Title: 6-phospho-N-acetylmuramidase (mupG) in Staphylococcus aureus

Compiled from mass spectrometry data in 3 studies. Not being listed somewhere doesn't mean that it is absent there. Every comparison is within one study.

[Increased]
  6 h vs 3 h of growth — cells of Staphylococcus aureus USA300 LAC grown in TSB — 14× (n=4)
  16 h vs 3 h of growth — cells of Staphylococcus aureus USA300 LAC grown in TSB — 28× (n=4)
  growth in milk vs growth on BHI — Staphylococcus aureus JE2 (MRSA) cultures grown on agar — 3.5× (n=5)
  growth in milk vs growth on bovine serum — Staphylococcus aureus JE2 (MRSA) cultures grown on agar — 5.6× (n=5)

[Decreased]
  500 µM 2,2-dipyridyl (6 h) vs untreated — Staphylococcus aureus USA300 LAC wild-type cells grown in TSB — 16× (n=3)
  growth on bovine serum vs growth on BHI — Staphylococcus aureus JE2 (MRSA) cultures grown on agar — 1.5× (n=5)